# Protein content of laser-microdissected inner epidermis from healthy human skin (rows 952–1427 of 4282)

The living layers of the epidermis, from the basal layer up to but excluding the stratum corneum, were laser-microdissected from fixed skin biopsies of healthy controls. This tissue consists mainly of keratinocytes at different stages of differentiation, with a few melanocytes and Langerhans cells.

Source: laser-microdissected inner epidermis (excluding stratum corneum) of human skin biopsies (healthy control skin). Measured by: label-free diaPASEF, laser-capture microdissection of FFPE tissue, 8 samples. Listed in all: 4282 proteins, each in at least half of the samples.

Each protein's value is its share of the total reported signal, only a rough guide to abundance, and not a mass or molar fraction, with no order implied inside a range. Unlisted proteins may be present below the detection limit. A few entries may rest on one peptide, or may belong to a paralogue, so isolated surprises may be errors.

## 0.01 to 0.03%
AAMDC; ABLIM1; ACADM; ACOT7; ACP1; ACSL1; ACTL6A; ADK; ADRM1; ADSS2; AFG3L2.
AGA; AGL; AIMP1; ALAD; ALYREF; ANK3; ANP32A; AP1G1; AP2A1; AP2B1; AP2M1.
AP2S1; APEH; APPL1; ARF4; ARFIP1; ARL1; ATL3; ATP2A2; ATP2B1; ATP6V0A1; AZGP1.
BAG3; BAG6; BAIAP2; BCLAF1; BDH2; BGN; BRK1; BROX; BZW1; C1QBP; CAMSAP3.
CAVIN1; CD109; CDC37; CHCHD3; CHD4; CHMP4B; CLINT1; CNOT3; CNP; COASY; COPB1.
COPE; COPG1; COX7A2; CPNE1; CPSF7; CSDE1; CSRP1; CST3; CTBP1; CTNNBIP1; CYB5A.
CYP51A1; DAD1; DAPL1; DBNL; DCPS; DCTN3; DDAH1; DDB2; DDRGK1; DDT; DDX46.
DDX5; DDX6; DEGS1; DEK; DERA; DGKA; DHX30; DIP2B; DNAJA2; DNPEP; DPP3.
DPP7; DRG1; DSC2; DYNLRB1; EEA1; EEF2K; EFTUD2; EGFR; EHD1; EHD2; EIF2A.
EIF2AK2; EIF2B1; EIF3I; EIF4A2; EIF4B; EIF4G2; EIF5; ELOB; EMC1; EML4; ENDOD1.
EPHX1; ERP29; ESYT1; FAM83B; FAM98B; FIS1; FKBP3; FKBP9; FN1; FTL; G6PD.
GAA; GALK1; GALT; GAR1; GARS1; GATD3B; GBP2; GCN1; GDI1; GHITM; GJA1.
GLRX3; GNA11; GNAS; GNB4; GOT1; GPD2; GPS1; GRB2; GSPT1; GSR; GSTA4.
GSTM5; GTF2I; GUK1; H1-10; HBD; HEBP1; HEXB; HIBCH; HINT2; HLA-C; HMGA1.
HMGN2; HNRNPUL1; HPRT1; HRAS; HSD17B8; HSPA4L; HSPG2; HUWE1; IARS2; IDH3B; IFI16.
IGHA1; IGLC3; IRF6; ITGA2; ITGA6; ITGB1; ITPRID2; JPT2; KANK2; KIAA1217; KPNA6.
KRT23; LAMB3; LAMC2; LARS1; LEMD2; LGALS1; LIMA1; LIN7C; LMAN1; LNPK; LRBA.
LSM8; LSS; LYPD3; LYPLA2; LYPLAL1; MAGOHB; MAP2K2; MAPK3; MARCKS; MAT2B; MBNL1.
MCM5; MCTS1; ME1; ME2; METAP2; MLEC; MLF2; MOB1A; MOGS; MOV10; MTA2.
MTAP; MTCH2; MTDH; MTPN; MYG1; MYO1D; NAE1; NANS; NASP; NAXE; NCKAP1.
NCOA5; NDUFA10; NDUFB10; NDUFS2; NDUFS3; NDUFV1; NDUFV2; NECTIN1; NFIC; NHERF1; NIPSNAP1.
NIPSNAP3A; NLRX1; NMT1; NNT; NOP2; NPTN; NSF; NSUN2; NT5C; NUDCD2; NUDT21.
OAT; OPA1; OSBP; OSTF1; PAFAH1B3; PCYT1A; PDAP1; PDCD6; PDHB; PDIA4; PEPD.
PFDN2; PGM1; PGM3; PITPNB; PLA2G4F; PMEL; POLR1C; PPIE; PPME1; PPP1CC; PPP1R12A.
PPP2R2A; PPP3R1; PRKACA; PRKCSH; PRMT1; PRMT5; PROM2; PRPF19; PRPF8; PRR12; PSMB3.
PSMB7; PSMB8; PSMD12; PSMD3; PSMD4; PSMD9; PSPC1; PTGR1; PTGS1; PTPA; PYGL.
RAB18; RAB1B; RAB35; RAB3D; RAB5A; RAB6A; RALYL; RANGAP1; RBBP4; RBBP9; RBM39.
RBM8A; RHOA; RO60; RPA1; RPA2; RPL32; RPN2; RPS15; RPS6KA3; RRAGA; RSL1D1.
SAE1; SAFB; SAR1A; SART3; SBDS; SCAMP2; SCARB2; SCRIB; SDHB; SEC16A; SEC23A.
SEC24C; SEC31A; SELENBP1; SEPHS1; SEPTIN5; SERPINA12; SERPINB2; SERPINB7; SERPINB8; SERPINH1; SF3A1.
SFXN3; SGSH; SH3BGRL; SHMT1; SHTN1; SLC25A12; SLC25A13; SLC25A6; SLC35A4; SLC35F6; SMARCC2.
SNRNP200; SNRNP70; SNRPA1; SNRPB; SNRPE; SNX1; SNX12; SNX27; SNX3; SOD2; SOD3.
SORD; SRSF1; SRSF2; SSR4; SSRP1; STK24; STX7; SUCLG1; SUGT1; SUN2; SURF4.
SYNE2; SYTL1; TACC2; TADA2B; TBC1D17; TBCA; TES; TFAM; TGM1; THUMPD1; TJP1.
TKFC; TMED10; TMOD3; TNC; TNXB; TST; TSTD1; TWF2; U2AF1; UBA2; UBA3.
UBE2I; UBE2K; UBE2L3; UBL5; UBXN1; UCHL3; UFC1; UPF1; UROD; USP39; USP7.
UTRN; VAMP8; VAPA; VPS13C; VPS36; VWA5A; WBP2; WDR77; WNK1; XPO1; XRN2.
YARS1; YBX3; ZNF207.

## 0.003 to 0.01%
ACADSB; ALDH6A1; ALOX12B; ALOX15B; APMAP; BPNT1; BZW2; C6orf132; CA12; CAPRIN1; CCAR1; CHMP1B; CHMP3; COL5A2; CYB5R2; DAZAP1; DDX42; DHCR7; DNASE2; EHD4; EIF1AY; EIF2B5; ERAP1; GBE1; GDPD2.
HGS; HMCN2; HSPBP1; KYAT3; LMAN2; MYO18A; NAA15; NCSTN; NECTIN4; NOLC1; NUCB1; NUDC; PDCD5; PDLIM4; PDXK; PRPSAP2; RANBP2; RBM12; RCC1; RPS17; SCIN; SNRPA; SON; SRP14; SSR1.
STAT3; STT3A; SUCLA2; TMED2; TMEM123; TMEM33; TNPO1; TPR; TSG101; UBE2D3; UBXN4; UFD1; UQCRB; USO1; VAPB; WARS1.